== Rattus norvegicus Stk26, non-specific serine/threonine protein kinase [F1LXV3] ==

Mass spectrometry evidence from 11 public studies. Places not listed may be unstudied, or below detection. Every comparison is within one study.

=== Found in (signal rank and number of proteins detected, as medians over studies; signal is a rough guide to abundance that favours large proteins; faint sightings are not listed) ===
- RCS cells: #550 of 3400 (1 study)
- thymus: #1100 of 3800 (1 study)
- INS-1E cells: #1900 of 10000 (1 study)
- primitive heart tube: #1800 of 7100 (1 study)
- cultured neuronal cells: #1900 of 6300 (1 study)
- heart primordium: #2100 of 7200 (1 study)
- R28 cells: #1900 of 4200 (1 study)
- prostate: #2000 of 3900 (1 study)
- neurointermediate lobe of pituitary: #2900 of 7000 (1 study)
- submandibular gland: #2500 of 4700 (1 study)

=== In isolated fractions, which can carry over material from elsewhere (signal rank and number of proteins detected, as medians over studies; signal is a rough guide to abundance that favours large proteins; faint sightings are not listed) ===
- INS-1E cells, cytoplasm: #1000 of 6800 (1 study)

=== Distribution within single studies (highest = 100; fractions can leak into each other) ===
- fractions of INS-1E cells: cytoplasm 100, whole 34, membranes 6, nucleus 2

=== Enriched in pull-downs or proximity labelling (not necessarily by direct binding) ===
- AKAP2 immunoprecipitation vs control IgG, in anti-AKAP2 immunoprecipitations from primary rat cardiac fibroblasts: quantified only in AKAP2 IP (n=3)

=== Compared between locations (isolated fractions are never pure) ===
- defect callus with scaffold vs contralateral bone, diabetic rats, 21 days, in femoral bone tissue of rats: 1.5-fold lower (n=4)
- cytoplasm vs total lysate, in Rattus norvegicus INS-1E cells: 2.1-fold higher (n=3)
- membrane fraction vs total lysate, in Rattus norvegicus INS-1E cells: 6.7-fold lower (n=3)
- nucleus vs total lysate, in Rattus norvegicus INS-1E cells: 19-fold lower (n=3)